Danio rerio vsnl1a – Si:dkey-30j22.11

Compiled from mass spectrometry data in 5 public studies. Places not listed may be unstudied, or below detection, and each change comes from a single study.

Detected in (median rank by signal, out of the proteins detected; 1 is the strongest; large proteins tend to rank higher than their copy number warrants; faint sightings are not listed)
tectum and habenula  no. 160 of 720 (1 study)
larva  no. 520 of 1300 (1 study)
telencephalon  no. 470 of 700 (1 study)
larval trunk  no. 1600 of 5700 (1 study)
eye  no. 1200 of 2700 (1 study)
atrium  no. 2700 of 5300 (1 study)
ventricle  no. 2900 of 5000 (1 study)